**TBC1 domain family member 4 (Tbc1d4) in Mus musculus [Q8BYJ6]**

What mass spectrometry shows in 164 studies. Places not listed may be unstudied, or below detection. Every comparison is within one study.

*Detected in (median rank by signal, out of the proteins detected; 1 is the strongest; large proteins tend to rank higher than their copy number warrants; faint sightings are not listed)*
* diaphragm	rank 890 of 6100 (1 study)
* adipose tissue	rank 1600 of 6500 (1 study)
* heart left ventricle	rank 1400 of 4700 (2 studies, 1000 to 1700)
* submandibular gland	rank 1300 of 3900 (1 study)
* B16-F10 cells	rank 1800 of 7400 (1 study)
* fetal liver HSPCs	rank 1300 of 3800 (1 study)
* quadriceps muscle	rank 1500 of 4700 (2 studies, 1400 to 1600)
* left atrium	rank 1600 of 5300 (2 studies, 1200 to 2100)
* right atrium	rank 1800 of 5500 (2 studies, 1300 to 2300)
* sublingual gland	rank 1500 of 3900 (1 study)
* left ventricle	rank 1800 of 4800 (5 studies, 1500 to 2300)
* brain endothelial cells	rank 1800 of 4300 (5 studies, 1500 to 3000)
* ML-1 cells	rank 2400 of 7000 (1 study)
* right ventricle	rank 2100 of 4900 (3 studies, 1500 to 2300)
* brown adipose tissue	rank 2100 of 4700 (8 studies, middle half 1800 to 2300)
* E0771 cells	rank 2500 of 6000 (1 study)
* testis	rank 3000 of 7800 (4 studies, 2200 to 4500)
* heart	rank 2300 of 4400 (21 studies, middle half 1700 to 2600)
* subcutaneous adipose tissue	rank 3200 of 8700 (1 study)
* cardiac outflow tract	rank 2700 of 6200 (1 study)
* visceral adipose tissue	rank 3300 of 8700 (1 study)
* pancreas	rank 2900 of 7000 (3 studies, 1100 to 3600)
* soleus muscle	rank 2500 of 4900 (4 studies, 2300 to 3000)
* liver endothelial cells	rank 2300 of 4100 (1 study)
* epididymal white adipose tissue	rank 2600 of 5500 (4 studies, 2500 to 3100)
* cerebellum	rank 2800 of 6000 (7 studies, 1300 to 3500)
* 3T3-L1 adipocytes	rank 2000 of 3000 (1 study)
* skeletal muscle	rank 2200 of 3800 (7 studies, 1300 to 4500)
* liver sinusoidal endothelial cells	rank 3000 of 6500 (1 study)
* embryonic cerebral cortex	rank 2700 of 5300 (1 study)
* intestinal crypts	rank 2400 of 4100 (1 study)
* sciatic nerve	rank 3200 of 7000 (3 studies, 2600 to 4900)
* brain	rank 3300 of 7400 (7 studies, 2400 to 4600)
* bone marrow-derived macrophages	rank 3500 of 7800 (3 studies, 2900 to 5200)
* cortical neurons	rank 3700 of 8600 (1 study)
* forebrain	rank 3500 of 7600 (1 study)
* muscle-tendon junction	rank 2400 of 3400 (1 study)
* glomeruli	rank 4100 of 9700 (1 study)
* dorsal root ganglion	rank 3900 of 8800 (2 studies, 2300 to 5500)
* spinal cord stem cell cultures	rank 2900 of 4900 (1 study)
* striatum	rank 3400 of 6500 (3 studies, 2900 to 3700)
* kidney	rank 3600 of 7300 (4 studies, 3300 to 4700)
* immortalized bone marrow-derived macrophages	rank 3400 of 6300 (1 study)
* MIN6 cells	rank 3900 of 8300 (1 study)
* cancer-associated fibroblasts	rank 3200 of 5500 (1 study)
* subcutaneous white adipose tissue	rank 3400 of 6100 (3 studies, 2600 to 3900)
* bone marrow inflammatory monocytes	rank 3500 of 6700 (1 study)
* colon epithelial cells	rank 3800 of 7300 (2 studies, 3200 to 4400)
* mIMCD3 cells	rank 3300 of 5400 (1 study)
* midbrain	rank 3200 of 5100 (1 study)
* blood progenitor cells	rank 4100 of 8300 (1 study)
* nucleus pulposus	rank 3000 of 4300 (1 study)
* bEnd.3 cells	rank 3300 of 5300 (2 studies, 3200 to 3400)
* Neuro-2a cells	rank 3900 of 7200 (2 studies, 3700 to 4000)
* thalamus	rank 4300 of 8800 (1 study)
* cortical GFP-negative cells	rank 3200 of 4700 (1 study)
* RAW264.7 cells	rank 3700 of 6200 (1 study)
* spermatocytes	rank 4000 of 7000 (1 study)
* stomach	rank 4200 of 7700 (1 study)
* NIH-3T3 cells	rank 3800 of 6200 (2 studies, 3300 to 4400)
* preosteoclasts	rank 3600 of 5600 (1 study)
* liver	rank 4500 of 8200 (4 studies, 3600 to 5200)
* gonadal adipose tissue	rank 4000 of 6400 (1 study)
* neocortex	rank 3600 of 5100 (1 study)
* retina	rank 3900 of 6100 (1 study)
* spermatogonia	rank 4300 of 7300 (1 study)
* spleen	rank 4600 of 8200 (4 studies, 4000 to 5600)
* ovary	rank 4500 of 7900 (1 study)
* gonadal white adipocytes	rank 4400 of 7600 (1 study)
* BV-2 cells	rank 4300 of 7100 (2 studies, 4100 to 4500)
* MH22a cells	rank 4100 of 6300 (1 study)
* glomerulus	rank 4200 of 6300 (1 study)
* hippocampus	rank 4600 of 7500 (2 studies, 4400 to 4700)
* proximal colon	rank 4100 of 5900 (1 study)
* anterior presomitic mesoderm	rank 4600 of 7500 (1 study)
* somites	rank 4600 of 7500 (1 study)
* lung	rank 4400 of 6800 (8 studies, middle half 3700 to 5500)
* spinal cord macrophages	rank 5000 of 8400 (1 study)
* thoracic aorta	rank 4900 of 7900 (1 study)
* mammary xenograft tumor (Homo sapiens with Mus musculus)	rank 5000 of 8100 (1 study)
* primary neurons	rank 5400 of 9200 (1 study)
* lymph node T cells	rank 4800 of 7000 (1 study)
* intestinal epithelial cells	rank 4900 of 7300 (1 study)
* round spermatids	rank 4900 of 7000 (1 study)
* posterior presomitic mesoderm	rank 5000 of 7400 (1 study)
* IMG microglial cells	rank 5300 of 8100 (1 study)
* embryonic fibroblasts	rank 5100 of 7700 (1 study)
* large intestine	rank 5100 of 7300 (1 study)
* kidney glomerulus	rank 6000 of 8800 (1 study)
* cerebral cortex	rank 5900 of 8600 (1 study)

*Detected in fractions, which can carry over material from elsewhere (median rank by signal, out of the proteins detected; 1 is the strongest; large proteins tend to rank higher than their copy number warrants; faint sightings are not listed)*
* blood plasma, extracellular vesicles	rank 240 of 1500 (1 study)
* heart left ventricle, soluble fraction	rank 820 of 5500 (1 study)
* heart, membranes	rank 960 of 4900 (1 study)

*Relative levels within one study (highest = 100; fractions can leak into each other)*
* cerebellum 100, hippocampus 41, cerebral cortex 31
* dorsal root ganglion 100, sciatic nerve 82, dorsal spinal cord 57, paw skin 17
* fractions of neural stem cells: cytosol 100, whole 89, nucleus 43
* cerebellum 100, tectum 55, striatum 38, olfactory bulb 35, down to hippocampus 23

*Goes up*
* leukemia with heterozygous mutant IL7R vs control pro/pre-B cells — sorted CD45-intermediate B220-intermediate IgM-negative pro- and pre-B cell precursors from bone marrow of mice — quantified only in IL7R het leukemia (n=3)
* leukemia with homozygous mutant IL7R vs control pro/pre-B cells — sorted CD45-intermediate B220-intermediate IgM-negative pro- and pre-B cell precursors from bone marrow of mice — quantified only in IL7R hom leukemia (n=3)
* CD3/CD28 activation for 24 h vs non-stimulated, empty vector — primary CD4+ T cells from mice transduced with an empty vector — 1.6x (n=4)
* hepatocyte Atg7 knockout with p62 S351A vs control — cytoplasmic fraction of livers from 3-month-old C57BL/6 mice — 6.8x
* tirapazamine-resistant subline (kept in 5 µM tirapazamine) vs parental line — mouse MH22a hepatoma cells — 1.3x (n=3)
* APP NL-G-F knock-in vs wild type, 12 months old — CD11b-positive microglia isolated from cerebrum of mice — 2.4x (n=3)
* beta-cell Vps41 knockout vs floxed control — pancreatic islets of female mice — 2.8x (n=3)

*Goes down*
* Igf2 GGCT motif deletion vs wild type — C2C12 mouse myoblast cell lysates — 1.5x
* CYLD-deficient vs wild-type, day 3 of reprogramming — mouse embryonic fibroblasts and early iPSC colonies during reprogramming with Yamanaka factors — 2.6x (n=3)
* heterozygous Chchd10 mutant knock-in vs wild type — heart tissue of mice — 1.4x (n=4)
* IL-4 vs untreated — cultured primary mouse mast cells — 2x (n=4)
* IgE, IL-4 and IL-33 vs untreated — cultured primary mouse mast cells — 1.6x (n=4)
* E15.5 vs E14 — neocortex lysate of CD-1 mice — 1.8x (n=3)
* treated vs untreated — proximal colon of mice — 1.8x (n=8)
* LPS vs untreated, in ROSA control knockout cells — RAW264.7-Dox-Cas9 mouse macrophage cells with Cas9 induced by doxycycline — 2.2x (n=3)
* zygotene vs leptotene spermatocytes — sorted male germ cells from mouse testis — 1.6x (n=3)

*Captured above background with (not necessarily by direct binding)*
* wild-type bait pull-down vs control pull-down — affinity pull-downs from cultured mouse cells — quantified only in wild-type bait (n=3)

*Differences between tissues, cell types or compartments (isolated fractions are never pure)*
* isolated brain endothelial cells vs full brain tissue — Mus musculus — 6x higher (n=4)
* cerebellum vs frontal cortex — Mus musculus — 3.3x higher (n=8)
* dorsal spinal cord vs dorsal root ganglia — Mus musculus — 1.7x lower (n=6)
* left atrium vs left ventricle — heart tissue of mice — 1.6x higher (n=3)
* liver vs brain — Mus musculus — 1.5x lower (n=2)
* nucleus vs whole cell input — mouse neural stem cells — 2x lower (n=4)
* nucleus vs cytosol — mouse neural stem cells — 2.4x lower (n=4)
* pDC vs cDC2 — Mus musculus — 6x lower (n=4)

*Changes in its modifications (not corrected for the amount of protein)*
* S276 phosphorylation (Q8BYJ6): insulin (100 nM, 10 min) vs no insulin, in control cells — mouse 3T3-L1 adipocytes differentiated in culture — 12x higher (n=6)
* S276 phosphorylation (Q8BYJ6): insulin (100 nM, 10 min) vs no insulin, in MPQ-treated cells — mouse 3T3-L1 adipocytes differentiated in culture — 9.6x higher (n=4)
* S276 phosphorylation (Q8BYJ6): chronic insulin vs untreated, both insulin-stimulated — mouse 3T3-L1 adipocytes differentiated in culture — 6x lower (n=4)
* S276 phosphorylation (Q8BYJ6): TNF vs untreated, both insulin-stimulated — mouse 3T3-L1 adipocytes differentiated in culture — 2.8x lower (n=4)
* S276 phosphorylation (Q8BYJ6): antimycin A vs untreated, both insulin-stimulated — mouse 3T3-L1 adipocytes differentiated in culture — 1.9x lower (n=4)
* S276 phosphorylation (Q8BYJ6): pilocarpine-induced status epilepticus vs mock treatment, both 4 h after, diazepam given to both — hippocampus of adult male C57BL/6N mice — 1.6x higher (n=4)
* S3 phosphorylation (Q8BYJ6): HBSS starvation (1 h) vs fed DMEM, in ULK1-re-expressing cells — ULK1/ULK2 double knockout mouse embryonic fibroblasts — 2x lower (n=5)
* S320 phosphorylation (Q8BYJ6): insulin stimulation vs no insulin, both untreated — 3T3-L1 adipocytes differentiated in culture from fibroblasts — quantified only in control insulin (n=4)
* S324 phosphorylation (Q8BYJ6): BCNU and auranofin (2 h) vs untreated, both stimulated with insulin — 3T3-L1 adipocytes differentiated in culture from fibroblasts — 1.6x lower (n=4)
* S324 phosphorylation (Q8BYJ6): insulin stimulation vs no insulin, both untreated — 3T3-L1 adipocytes differentiated in culture from fibroblasts — quantified only in control insulin (n=4)
* S324 phosphorylation (Q8BYJ6): insulin (100 nM, 10 min) vs no insulin, in control cells — mouse 3T3-L1 adipocytes differentiated in culture — 29x higher (n=6)
* S324 phosphorylation (Q8BYJ6): chronic insulin vs untreated, both insulin-stimulated — mouse 3T3-L1 adipocytes differentiated in culture — 3.6x lower (n=4)
* S324 phosphorylation (Q8BYJ6): dexamethasone vs untreated, both insulin-stimulated — mouse 3T3-L1 adipocytes differentiated in culture — 1.6x higher (n=4)
* S324 phosphorylation (Q8BYJ6): TNF vs untreated, both insulin-stimulated — mouse 3T3-L1 adipocytes differentiated in culture — 2x lower (n=4)
* S348 phosphorylation (Q8BYJ6): insulin stimulation vs no insulin, both untreated — 3T3-L1 adipocytes differentiated in culture from fibroblasts — 2x higher (n=4)
* S348 phosphorylation (Q8BYJ6): insulin (100 nM, 10 min) vs no insulin, in control cells — mouse 3T3-L1 adipocytes differentiated in culture — 4.4x higher (n=6)
* S348 phosphorylation (Q8BYJ6): insulin (100 nM, 10 min) vs no insulin, in chronic insulin-treated cells — mouse 3T3-L1 adipocytes differentiated in culture — 3.2x higher (n=4)
* S348 phosphorylation (Q8BYJ6): insulin (100 nM, 10 min) vs no insulin, in dexamethasone-treated cells — mouse 3T3-L1 adipocytes differentiated in culture — 3.5x higher (n=4)
* S348 phosphorylation (Q8BYJ6): insulin (100 nM, 10 min) vs no insulin, in TNF-treated cells — mouse 3T3-L1 adipocytes differentiated in culture — 5.3x higher (n=4); this study has 8 more such comparisons
* S348 phosphorylation (Q8BYJ6): quizartinib (24 h) vs untreated — mouse Ba/F3 cells expressing FLT3-ITD with the insertion in the juxtamembrane domain — 2.4x lower (n=4)
* S573 phosphorylation (Q8BYJ6): BCNU and auranofin (2 h) vs untreated, both stimulated with insulin — 3T3-L1 adipocytes differentiated in culture from fibroblasts — 2.1x lower (n=4)
* S573 phosphorylation (Q8BYJ6): insulin stimulation vs no insulin, both untreated — 3T3-L1 adipocytes differentiated in culture from fibroblasts — quantified only in control insulin (n=4)
* S576 phosphorylation (Q8BYJ6): BCNU and auranofin (2 h) vs untreated, both stimulated with insulin — 3T3-L1 adipocytes differentiated in culture from fibroblasts — 1.7x lower (n=4)
* S576 phosphorylation (Q8BYJ6): insulin stimulation vs no insulin, both untreated — 3T3-L1 adipocytes differentiated in culture from fibroblasts — 4.6x higher (n=4)
* S576 phosphorylation (Q8BYJ6): HBSS starvation (1 h) vs fed DMEM, in ULK1-re-expressing cells — ULK1/ULK2 double knockout mouse embryonic fibroblasts — 8.6x lower (n=5)
* S577 phosphorylation (Q8BYJ6): insulin (100 nM, 10 min) vs no insulin, in control cells — mouse 3T3-L1 adipocytes differentiated in culture — 4.7x higher (n=6)
* S577 phosphorylation (Q8BYJ6): insulin (100 nM, 10 min) vs no insulin, in dexamethasone-treated cells — mouse 3T3-L1 adipocytes differentiated in culture — 6.4x higher (n=4)
* S577 phosphorylation (Q8BYJ6): insulin (100 nM, 10 min) vs no insulin, in TNF-treated cells — mouse 3T3-L1 adipocytes differentiated in culture — 7.8x higher (n=4)
* S577 phosphorylation (Q8BYJ6): insulin (100 nM, 10 min) vs no insulin, in MPQ-treated cells — mouse 3T3-L1 adipocytes differentiated in culture — 5.9x higher (n=4); this study has 6 more such comparisons
* S577 phosphorylation (Q8BYJ6): HBSS starvation (1 h) vs fed DMEM, in ULK1-re-expressing cells — ULK1/ULK2 double knockout mouse embryonic fibroblasts — 9.3x lower (n=5)
* S595 phosphorylation (Q8BYJ6): insulin stimulation vs no insulin, both untreated — 3T3-L1 adipocytes differentiated in culture from fibroblasts — 5x higher (n=4)
* S595 phosphorylation (Q8BYJ6): insulin (100 nM, 10 min) vs no insulin, in control cells — mouse 3T3-L1 adipocytes differentiated in culture — 17x higher (n=6)
* S595 phosphorylation (Q8BYJ6): insulin (100 nM, 10 min) vs no insulin, in chronic insulin-treated cells — mouse 3T3-L1 adipocytes differentiated in culture — 8.4x higher (n=4)
* S595 phosphorylation (Q8BYJ6): insulin (100 nM, 10 min) vs no insulin, in dexamethasone-treated cells — mouse 3T3-L1 adipocytes differentiated in culture — 12x higher (n=4)
* S595 phosphorylation (Q8BYJ6): insulin (100 nM, 10 min) vs no insulin, in TNF-treated cells — mouse 3T3-L1 adipocytes differentiated in culture — 15x higher (n=4); this study has 4 more such comparisons
* S595 phosphorylation (Q8BYJ6): HBSS starvation (1 h) vs fed DMEM, in ULK1-re-expressing cells — ULK1/ULK2 double knockout mouse embryonic fibroblasts — 3.3x lower (n=5)
* S595 phosphorylation (Q8BYJ6): Fgfr2 lacking exon 18 vs full-length Fgfr2 — mouse NMuMG mammary epithelial cells stably expressing the indicated construct — 2x higher (n=4)
* S598 phosphorylation (Q8BYJ6): insulin stimulation vs no insulin, both untreated — 3T3-L1 adipocytes differentiated in culture from fibroblasts — 4.1x lower (n=4)
* S598 phosphorylation (Q8BYJ6): insulin (100 nM, 10 min) vs no insulin, in dexamethasone-treated cells — mouse 3T3-L1 adipocytes differentiated in culture — 1.7x lower (n=4)
* S598 phosphorylation (Q8BYJ6): TNF vs untreated, both insulin-stimulated — mouse 3T3-L1 adipocytes differentiated in culture — 3x lower (n=4)
* S598 phosphorylation (Q8BYJ6): antimycin A vs untreated, both insulin-stimulated — mouse 3T3-L1 adipocytes differentiated in culture — 2.7x lower (n=4)
* S598 phosphorylation (Q8BYJ6): dexamethasone vs untreated, both unstimulated — mouse 3T3-L1 adipocytes differentiated in culture — 1.9x higher (n=4); this study has 2 more such comparisons
* S598 phosphorylation (Q8BYJ6): day 3 vs day 1 after plating, Erk1 R84H — mouse NIH3T3 cell clones stably expressing human Erk1 — 3.3x lower (n=3)
* S598 phosphorylation (Q8BYJ6): BVD-523 vs no inhibitor, wild-type Erk1, day 3 — mouse NIH3T3 cell clones stably expressing human Erk1 — 6.1x lower (n=3)
* S598 phosphorylation (Q8BYJ6): BVD-523 vs no inhibitor, Erk1 R84S, day 3 — mouse NIH3T3 cell clones stably expressing human Erk1 — 4.3x lower (n=3)
* S604 phosphorylation (Q8BYJ6): insulin (100 nM, 10 min) vs no insulin, in control cells — mouse 3T3-L1 adipocytes differentiated in culture — 2.5x lower (n=6)
* S604 phosphorylation (Q8BYJ6): insulin (100 nM, 10 min) vs no insulin, in dexamethasone-treated cells — mouse 3T3-L1 adipocytes differentiated in culture — 2.8x lower (n=4)
* S604 phosphorylation (Q8BYJ6): insulin (100 nM, 10 min) vs no insulin, in MPQ-treated cells — mouse 3T3-L1 adipocytes differentiated in culture — 2.8x lower (n=4)
* S604 phosphorylation (Q8BYJ6): insulin (100 nM, 10 min) vs no insulin, in antimycin A-treated cells — mouse 3T3-L1 adipocytes differentiated in culture — 2.2x lower (n=4); this study has 2 more such comparisons
* S607 phosphorylation (Q8BYJ6): insulin (100 nM, 10 min) vs no insulin, in dexamethasone-treated cells — mouse 3T3-L1 adipocytes differentiated in culture — 2.4x higher (n=4)
* S607 phosphorylation (Q8BYJ6): chronic insulin vs untreated, both insulin-stimulated — mouse 3T3-L1 adipocytes differentiated in culture — 1.6x lower (n=4)
* S607 phosphorylation (Q8BYJ6): TNF vs untreated, both insulin-stimulated — mouse 3T3-L1 adipocytes differentiated in culture — 2.4x lower (n=4)
* S607 phosphorylation (Q8BYJ6): antimycin A vs untreated, both insulin-stimulated — mouse 3T3-L1 adipocytes differentiated in culture — 2.9x lower (n=4)
* S673 phosphorylation (Q8BYJ6): insulin stimulation vs no insulin, both untreated — 3T3-L1 adipocytes differentiated in culture from fibroblasts — 2.3x higher (n=4)
* S673 phosphorylation (Q8BYJ6): insulin (100 nM, 10 min) vs no insulin, in control cells — mouse 3T3-L1 adipocytes differentiated in culture — 2.7x higher (n=6)
* S673 phosphorylation (Q8BYJ6): insulin (100 nM, 10 min) vs no insulin, in dexamethasone-treated cells — mouse 3T3-L1 adipocytes differentiated in culture — 6.3x higher (n=4)
* S673 phosphorylation (Q8BYJ6): insulin (100 nM, 10 min) vs no insulin, in MPQ-treated cells — mouse 3T3-L1 adipocytes differentiated in culture — 2.7x higher (n=4)
* S673 phosphorylation (Q8BYJ6): insulin (100 nM, 10 min) vs no insulin, in antimycin A-treated cells — mouse 3T3-L1 adipocytes differentiated in culture — 3x higher (n=4); this study has 3 more such comparisons
* S673 phosphorylation (Q8BYJ6): HBSS starvation (1 h) vs fed DMEM, in ULK1-re-expressing cells — ULK1/ULK2 double knockout mouse embryonic fibroblasts — 1.7x lower (n=5)
* S758 phosphorylation (Q8BYJ6): insulin (100 nM, 10 min) vs no insulin, in control cells — mouse 3T3-L1 adipocytes differentiated in culture — 62x higher (n=6)
* S758 phosphorylation (Q8BYJ6): chronic insulin vs untreated, both insulin-stimulated — mouse 3T3-L1 adipocytes differentiated in culture — 7.8x lower (n=4)
* S758 phosphorylation (Q8BYJ6): dexamethasone vs untreated, both insulin-stimulated — mouse 3T3-L1 adipocytes differentiated in culture — 3.8x lower (n=4)
* S758 phosphorylation (Q8BYJ6): JAK2 V617F vs wild-type JAK2, both untreated — mouse Ba/F3 pro-B cells expressing JAK2 — 3.4x higher (n=4)
* S758 phosphorylation (Q8BYJ6): EPO vs untreated, wild-type JAK2 — mouse Ba/F3 pro-B cells expressing JAK2 — 3.9x higher (n=4)
* S758 phosphorylation (Q8BYJ6): ruxolitinib and EPO vs EPO alone, wild-type JAK2 — mouse Ba/F3 pro-B cells expressing JAK2 — 4.7x lower (n=4)
* S758 phosphorylation (Q8BYJ6): HBSS starvation (1 h) vs fed DMEM, in ULK1-re-expressing cells — ULK1/ULK2 double knockout mouse embryonic fibroblasts — 5.2x lower (n=5)
* S761 phosphorylation (Q8BYJ6): insulin (100 nM, 10 min) vs no insulin, in control cells — mouse 3T3-L1 adipocytes differentiated in culture — 37x higher (n=6)
* S761 phosphorylation (Q8BYJ6): insulin (100 nM, 10 min) vs no insulin, in dexamethasone-treated cells — mouse 3T3-L1 adipocytes differentiated in culture — 4.8x higher (n=4)
* S761 phosphorylation (Q8BYJ6): insulin (100 nM, 10 min) vs no insulin, in MPQ-treated cells — mouse 3T3-L1 adipocytes differentiated in culture — 52x higher (n=4)
* S761 phosphorylation (Q8BYJ6): dexamethasone vs untreated, both unstimulated — mouse 3T3-L1 adipocytes differentiated in culture — 8.7x higher (n=4)
* S761 phosphorylation (Q8BYJ6): JAK2 V617F vs wild-type JAK2, both untreated — mouse Ba/F3 pro-B cells expressing JAK2 — 4.7x higher (n=4)
* S761 phosphorylation (Q8BYJ6): EPO vs untreated, wild-type JAK2 — mouse Ba/F3 pro-B cells expressing JAK2 — 4.3x higher (n=4)
* S761 phosphorylation (Q8BYJ6): ruxolitinib and EPO vs EPO alone, wild-type JAK2 — mouse Ba/F3 pro-B cells expressing JAK2 — 2.2x lower (n=4)
* S764 phosphorylation (Q8BYJ6): insulin (100 nM, 10 min) vs no insulin, in control cells — mouse 3T3-L1 adipocytes differentiated in culture — 7.8x higher (n=6)
* S764 phosphorylation (Q8BYJ6): insulin (100 nM, 10 min) vs no insulin, in dexamethasone-treated cells — mouse 3T3-L1 adipocytes differentiated in culture — 12x higher (n=4)
* S764 phosphorylation (Q8BYJ6): insulin (100 nM, 10 min) vs no insulin, in MPQ-treated cells — mouse 3T3-L1 adipocytes differentiated in culture — 52x higher (n=4)
* S764 phosphorylation (Q8BYJ6): chronic insulin vs untreated, both insulin-stimulated — mouse 3T3-L1 adipocytes differentiated in culture — 3.5x lower (n=4); this study has 2 more such comparisons
* S764 phosphorylation (Q8BYJ6): ruxolitinib and EPO vs EPO alone, wild-type JAK2 — mouse Ba/F3 pro-B cells expressing JAK2 — quantified only in WT RUX+EPO (n=4)
* S814 phosphorylation (Q8BYJ6): Fgfr2 lacking exon 18 vs full-length Fgfr2 — mouse NMuMG mammary epithelial cells stably expressing the indicated construct — 2.1x higher (n=4)
* S814 and/or S817 phosphorylation (Q8BYJ6): insulin (100 nM, 10 min) vs no insulin, in control cells — mouse 3T3-L1 adipocytes differentiated in culture — quantified only in control insulin (n=6)
* S814 and/or S817 phosphorylation (Q8BYJ6): insulin (100 nM, 10 min) vs no insulin, in MPQ-treated cells — mouse 3T3-L1 adipocytes differentiated in culture — quantified only in MPQ insulin (n=4)
* S814 and/or S817 phosphorylation (Q8BYJ6): JAK2 V617F vs wild-type JAK2, both untreated — mouse Ba/F3 pro-B cells expressing JAK2 — 4.3x higher (n=4)
* S814 and/or S817 phosphorylation (Q8BYJ6): Ybx1 shRNA knockdown vs non-targeting shRNA — mouse Ba/F3 pro-B cells expressing JAK2 V617F — 2.5x lower (n=4)
* S817 phosphorylation (Q8BYJ6): enalapril and metoprolol vs saline, in sham-operated mice — left ventricle tissue of adult mice — 2.3x lower (n=6)
* S830 phosphorylation (Q8BYJ6): JAK2 V617F vs wild-type JAK2, both untreated — mouse Ba/F3 pro-B cells expressing JAK2 — quantified only in V617F untreated (n=4)
* T575 and/or S577 phosphorylation (Q8BYJ6): ErbB2 knock-in with ERRα knockout vs wild type — hearts of 15-week-old male FVB mice — quantified only in Wild type (n=5)
* T649 phosphorylation (Q8BYJ6): insulin stimulation vs no insulin, both untreated — 3T3-L1 adipocytes differentiated in culture from fibroblasts — 2.2x higher (n=4)
* T649 phosphorylation (Q8BYJ6): MEK inhibitor vs DMSO — mouse Ba/F3 pro-B cells expressing JAK2 V617F — quantified only in MEK inhibitor (n=4)
* T649 phosphorylation (Q8BYJ6): Fgfr2 lacking exon 18 overexpression vs GFP — mouse NMuMG mammary epithelial cells stably expressing the indicated construct — 1.8x higher (n=4)
* T649 phosphorylation (Q8BYJ6): Fgfr2 lacking exon 18 vs full-length Fgfr2 — mouse NMuMG mammary epithelial cells stably expressing the indicated construct — 1.7x higher (n=4)
* T759 phosphorylation (Q8BYJ6): insulin (100 nM, 10 min) vs no insulin, in control cells — mouse 3T3-L1 adipocytes differentiated in culture — 36x higher (n=6)
* T759 phosphorylation (Q8BYJ6): insulin (100 nM, 10 min) vs no insulin, in MPQ-treated cells — mouse 3T3-L1 adipocytes differentiated in culture — 45x higher (n=4)
* T759 phosphorylation (Q8BYJ6): chronic insulin vs untreated, both insulin-stimulated — mouse 3T3-L1 adipocytes differentiated in culture — 3.9x lower (n=4)
* T759 phosphorylation (Q8BYJ6): dexamethasone vs untreated, both unstimulated — mouse 3T3-L1 adipocytes differentiated in culture — 8.9x higher (n=4)